# Dars Aspartate--tRNA ligase, cytoplasmic, Mus musculus

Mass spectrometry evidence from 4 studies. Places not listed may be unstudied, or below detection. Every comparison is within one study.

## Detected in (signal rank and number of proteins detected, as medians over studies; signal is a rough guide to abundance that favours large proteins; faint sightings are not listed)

* somites	rank 220 of 7500 (1 study)
* anterior presomitic mesoderm	rank 220 of 7500 (1 study)
* posterior presomitic mesoderm	rank 240 of 7400 (1 study)
* AML12 cells	rank 190 of 4100 (1 study)
* muscle	rank 300 of 3500 (1 study)
* Hepa 1-6 cells	rank 1100 of 4500 (1 study)